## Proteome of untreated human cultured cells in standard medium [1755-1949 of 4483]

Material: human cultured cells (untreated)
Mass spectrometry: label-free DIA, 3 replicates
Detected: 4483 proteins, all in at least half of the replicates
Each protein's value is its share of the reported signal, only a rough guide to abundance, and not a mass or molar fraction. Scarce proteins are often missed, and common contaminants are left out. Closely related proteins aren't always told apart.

V-type proton ATPase subunit G 1 (ATP6V1G1): 98 ppm; rRNA 2'-O-methyltransferase fibrillarin (FBL): 98 ppm; Procollagen-lysine,2-oxoglutarate 5-dioxygenase 2 (PLOD2): 98 ppm; Glutaredoxin-related protein 5, mitochondrial (GLRX5): 98 ppm; Small ribosomal subunit protein uS12m (MRPS12): 98 ppm; 2-hydroxyacyl-CoA lyase 2 (ILVBL): 97 ppm; Nck-associated protein 1 (NCKAP1): 97 ppm; E3 ubiquitin-protein ligase RNF213 (RNF213): 97 ppm; Xaa-Pro aminopeptidase 3 (XPNPEP3): 97 ppm; COP9 signalosome complex subunit 2 (COPS2): 97 ppm; Catenin alpha-1 (CTNNA1): 97 ppm; NADH dehydrogenase [ubiquinone] 1 beta subcomplex subunit 9 (NDUFB9): 97 ppm; U6 snRNA-associated Sm-like protein LSm1 (LSM1): 97 ppm; Nuclear pore membrane glycoprotein 210 (NUP210): 96 ppm; UPF0488 protein C8orf33 (C8orf33): 96 ppm; Eukaryotic translation initiation factor 2A (EIF2A): 96 ppm; NHP2-like protein 1 (SNU13): 96 ppm; Dr1-associated corepressor (DRAP1): 96 ppm; Ubiquitin-fold modifier 1 (UFM1): 96 ppm; Syntenin-1 (SDCBP): 96 ppm; Opioid growth factor receptor (OGFR): 96 ppm; Serine/threonine-protein phosphatase PP1-alpha catalytic subunit (PPP1CA): 96 ppm; Intraflagellar transport protein 27 homolog (IFT27): 96 ppm; Regulator of nonsense transcripts 3B (UPF3B): 96 ppm; UBX domain-containing protein 4 (UBXN4): 96 ppm.
Glycerol-3-phosphate dehydrogenase, mitochondrial (GPD2): 96 ppm; Nuclear ubiquitous casein and cyclin-dependent kinase substrate 1 (NUCKS1): 96 ppm; Protein BRICK1 (BRK1): 96 ppm; Microsomal glutathione S-transferase 1 (MGST1): 95 ppm; Synaptobrevin homolog YKT6 (YKT6): 95 ppm; Vitamin K epoxide reductase complex subunit 1-like protein 1 (VKORC1L1): 95 ppm; Vacuolar protein sorting-associated protein 4A (VPS4A): 95 ppm; Chronophin (PDXP): 95 ppm; Mitochondrial import receptor subunit TOM5 homolog (TOMM5): 95 ppm; Polypeptide N-acetylgalactosaminyltransferase 2 (GALNT2): 95 ppm; H/ACA ribonucleoprotein complex subunit DKC1 (DKC1): 95 ppm; Exosome complex component RRP45 (EXOSC9): 95 ppm; Splicing factor 45 (RBM17): 95 ppm; Adapter molecule crk (CRK): 95 ppm; Cilia- and flagella-associated protein 20 (CFAP20): 95 ppm; Exocyst complex component 4 (EXOC4): 94 ppm; Mitochondrial Rho GTPase 2 (RHOT2): 94 ppm; Proteasome subunit beta type-3 (PSMB3): 94 ppm; RNA-binding protein FXR1 (FXR1): 94 ppm; Ras-related protein Rab-8A (RAB8A): 94 ppm; Phosphoenolpyruvate carboxykinase [GTP], mitochondrial (PCK2): 94 ppm; PSME3-interacting protein (PSME3IP1): 94 ppm; NADH dehydrogenase [ubiquinone] iron-sulfur protein 5 (NDUFS5): 94 ppm; tRNA (guanine-N(7)-)-methyltransferase (METTL1): 93 ppm; Lysosomal alpha-glucosidase (GAA): 93 ppm.
Pseudouridylate synthase 7 homolog (PUS7): 93 ppm; La-related protein 4B (LARP4B): 93 ppm; Ribonucleases P/MRP protein subunit POP1 (POP1): 93 ppm; Small ribosomal subunit protein mS31 (MRPS31): 93 ppm; Clathrin light chain B (CLTB): 93 ppm; DNA primase small subunit (PRIM1): 93 ppm; Transcriptional repressor protein YY1 (YY1): 93 ppm; NADH dehydrogenase [ubiquinone] 1 beta subcomplex subunit 4 (NDUFB4): 93 ppm; Protein lin-7 homolog A (LIN7A): 93 ppm; Mitochondrial glutamate carrier 1 (SLC25A22): 93 ppm; AP-3 complex subunit beta-1 (AP3B1): 93 ppm; SWI/SNF complex subunit SMARCC2 (SMARCC2): 92 ppm; Dual specificity mitogen-activated protein kinase kinase 2 (MAP2K2): 92 ppm; Poly(A) polymerase alpha (PAPOLA): 92 ppm; BRI3-binding protein (BRI3BP): 92 ppm; WW domain-binding protein 11 (WBP11): 92 ppm; Unconventional myosin-Va (MYO5A): 92 ppm; ELMO domain-containing protein 2 (ELMOD2): 92 ppm; Ubiquitin carboxyl-terminal hydrolase 10 (USP10): 92 ppm; Large ribosomal subunit protein mL53 (MRPL53): 92 ppm; Thyroid receptor-interacting protein 11 (TRIP11): 92 ppm; DNA polymerase delta subunit 2 (POLD2): 92 ppm; Cleavage stimulation factor subunit 1 (CSTF1): 92 ppm; Spartin (SPART): 92 ppm; Serine/arginine repetitive matrix protein 1 (SRRM1): 92 ppm.
Large ribosomal subunit protein mL49 (MRPL49): 92 ppm; Esterase OVCA2 (OVCA2): 92 ppm; Signal transducer and activator of transcription 3 (STAT3): 92 ppm; Actin-related protein 2/3 complex subunit 5 (ARPC5): 92 ppm; EF-hand domain-containing protein D2 (EFHD2): 91 ppm; Transmembrane protein 11, mitochondrial (TMEM11): 91 ppm; Signal transducer and activator of transcription 1-alpha/beta (STAT1): 91 ppm; N-acetylglucosamine-6-sulfatase (GNS): 91 ppm; Peptidyl-prolyl cis-trans isomerase FKBP5 (FKBP5): 91 ppm; Protein MON2 homolog (MON2): 91 ppm; General transcription factor IIF subunit 2 (GTF2F2): 91 ppm; Etoposide-induced protein 2.4 homolog (EI24): 91 ppm; Nucleolar MIF4G domain-containing protein 1 (NOM1): 91 ppm; Nondiscriminating glutamyl-tRNA synthetase EARS2, mitochondrial (EARS2): 91 ppm; Saccharopine dehydrogenase-like oxidoreductase (SCCPDH): 91 ppm; Geranylgeranyl transferase type-2 subunit beta (RABGGTB): 91 ppm; SEC23-interacting protein (SEC23IP): 91 ppm; Alpha-adducin (ADD1): 91 ppm; Complex III assembly factor LYRM7 (LYRM7): 91 ppm; Bifunctional coenzyme A synthase (COASY): 91 ppm; Glia maturation factor beta (GMFB): 91 ppm; Transmembrane protein 177 (TMEM177): 91 ppm; DNA replication complex GINS protein PSF2 (GINS2): 91 ppm; Cation-independent mannose-6-phosphate receptor (IGF2R): 90 ppm; A-kinase anchor protein 1, mitochondrial (AKAP1): 90 ppm.
Translin-associated protein X (TSNAX): 90 ppm; NADH-cytochrome b5 reductase 1 (CYB5R1): 90 ppm; GTPase Era, mitochondrial (ERAL1): 90 ppm; Rho GTPase-activating protein 17 (ARHGAP17): 90 ppm; Mothers against decapentaplegic homolog 4 (SMAD4): 90 ppm; Armadillo repeat-containing protein 10 (ARMC10): 90 ppm; Symplekin (SYMPK): 90 ppm; Mth938 domain-containing protein (AAMDC): 90 ppm; Protein FAM98A (FAM98A): 90 ppm; Flavin reductase (NADPH) (BLVRB): 90 ppm; Exosome complex component 10 (EXOSC10): 90 ppm; Calpain-1 catalytic subunit (CAPN1): 90 ppm; Charged multivesicular body protein 5 (CHMP5): 89 ppm; U4/U6 small nuclear ribonucleoprotein Prp31 (PRPF31): 89 ppm; Alanine--tRNA ligase, mitochondrial (AARS2): 89 ppm; CXXC motif containing zinc binding protein (CZIB): 89 ppm; Thioredoxin reductase 1, cytoplasmic (TXNRD1): 89 ppm; Translation initiation factor eIF2B subunit alpha (EIF2B1): 89 ppm; Small ribosomal subunit protein uS3m (MRPS24): 89 ppm; Ubiquitin-conjugating enzyme E2 G2 (UBE2G2): 89 ppm; Rab-like protein 6 (RABL6): 89 ppm; N-alpha-acetyltransferase 25, NatB auxiliary subunit (NAA25): 89 ppm; Rho guanine nucleotide exchange factor 1 (ARHGEF1): 89 ppm; NIF3-like protein 1 (NIF3L1): 89 ppm; Nucleoporin Nup43 (NUP43): 89 ppm.
E3 ubiquitin-protein ligase TRIM4 (TRIM4): 89 ppm; U4/U6 small nuclear ribonucleoprotein Prp4 (PRPF4): 89 ppm; Probable ATP-dependent RNA helicase DDX20 (DDX20): 89 ppm; Propionyl-CoA carboxylase alpha chain, mitochondrial (PCCA): 89 ppm; Exosome complex component CSL4 (EXOSC1): 88 ppm; Glutaryl-CoA dehydrogenase, mitochondrial (GCDH): 88 ppm; Cartilage-associated protein (CRTAP): 88 ppm; DNA replication complex GINS protein PSF3 (GINS3): 88 ppm; Large ribosomal subunit protein uL1m (MRPL1): 88 ppm; PDZ and LIM domain protein 5 (PDLIM5): 88 ppm; Neurochondrin (NCDN): 88 ppm; Acetyl-CoA carboxylase 1 (ACACA): 88 ppm; 3-hydroxyisobutyrate dehydrogenase, mitochondrial (HIBADH): 88 ppm; Oxaloacetate tautomerase FAHD2A, mitochondrial (FAHD2A): 88 ppm; Cystathionine gamma-lyase (CTH): 88 ppm; Renin receptor (ATP6AP2): 88 ppm; Small ribosomal subunit protein mS33 (MRPS33): 87 ppm; Carboxymethylenebutenolidase homolog (CMBL): 87 ppm; Muscleblind-like protein 1 (MBNL1): 87 ppm; NFU1 iron-sulfur cluster scaffold homolog, mitochondrial (NFU1): 87 ppm; Ankyrin repeat and KH domain containing 1 (ANKHD1): 87 ppm; Splicing factor 3B subunit 6 (SF3B6): 87 ppm; Apoptotic chromatin condensation inducer 1 (ACIN1): 87 ppm; Tripeptidyl-peptidase 2 (TPP2): 87 ppm; 45 kDa calcium-binding protein (SDF4): 87 ppm.
Guanine nucleotide-binding protein-like 3-like protein (GNL3L): 87 ppm; DNA-3-methyladenine glycosylase (MPG): 87 ppm; DnaJ homolog subfamily B member 4 (DNAJB4): 87 ppm; Coiled-coil domain-containing protein 117 (CCDC117): 87 ppm; Sigma intracellular receptor 2 (TMEM97): 87 ppm; Acyl-protein thioesterase 2 (LYPLA2): 86 ppm; TRPM8 channel-associated factor 1 (TCAF1): 86 ppm; Rho guanine nucleotide exchange factor 7 (ARHGEF7): 86 ppm; Afadin (AFDN): 86 ppm; Nucleolysin TIAR (TIAL1): 86 ppm; Glutaredoxin-1 (GLRX): 86 ppm; non-specific serine/threonine protein kinase (MAP4K4): 86 ppm; Glucosamine 6-phosphate N-acetyltransferase (GNPNAT1): 86 ppm; Dolichyl pyrophosphate Man9GlcNAc2 alpha-1,3-glucosyltransferase (ALG6): 86 ppm; Negative elongation factor B (NELFB): 86 ppm; Ribonuclease P protein subunit p38 (RPP38): 86 ppm; BAG family molecular chaperone regulator 2 (BAG2): 86 ppm; Secernin-1 (SCRN1): 85 ppm; Guanine nucleotide-binding protein subunit beta-like protein 1 (GNB1L): 85 ppm; NADH dehydrogenase [ubiquinone] 1 beta subcomplex subunit 3 (NDUFB3): 85 ppm; DNA polymerase epsilon subunit 3 (POLE3): 85 ppm; CCR4-NOT transcription complex subunit 3 (CNOT3): 85 ppm; Thyroid hormone receptor-associated protein 3 (THRAP3): 85 ppm; Lanosterol synthase (LSS): 85 ppm; Large ribosomal subunit protein uL24m (MRPL24): 85 ppm.
Glycine cleavage system H protein, mitochondrial (GCSH): 85 ppm; Kanadaptin (SLC4A1AP): 85 ppm; PDZ domain-containing protein GIPC1 (GIPC1): 85 ppm; Porphobilinogen deaminase (HMBS): 85 ppm; Calpastatin (CAST): 85 ppm; Dephospho-CoA kinase domain-containing protein (DCAKD): 85 ppm; Protein PBDC1 (PBDC1): 85 ppm; Golgi-specific brefeldin A-resistance guanine nucleotide exchange factor 1 (GBF1): 85 ppm; Parafibromin (CDC73): 85 ppm; Anaphase-promoting complex subunit 7 (ANAPC7): 85 ppm; Coiled-coil domain-containing protein 43 (CCDC43): 85 ppm; Transmembrane emp24 domain-containing protein 4 (TMED4): 84 ppm; Ribose-5-phosphate isomerase (RPIA): 84 ppm; Charged multivesicular body protein 2b (CHMP2B): 84 ppm; NF-kappa-B essential modulator (IKBKG): 84 ppm; ATP-dependent RNA helicase DDX50 (DDX50): 84 ppm; HBS1-like protein (HBS1L): 84 ppm; Exportin-T (XPOT): 84 ppm; ATP-dependent DNA/RNA helicase DHX36 (DHX36): 84 ppm; Ubiquitin carboxyl-terminal hydrolase 15 (USP15): 84 ppm.